Neurospora crassa NCU09097 Helicase-like protein

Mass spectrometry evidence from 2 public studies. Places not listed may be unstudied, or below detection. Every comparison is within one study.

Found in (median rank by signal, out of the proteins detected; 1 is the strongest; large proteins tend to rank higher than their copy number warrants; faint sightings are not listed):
• cultured cells — #1100 of 3600 (1 study)
• mycelium — #1700 of 3600 (1 study)
• conidia — #1800 of 3600 (1 study)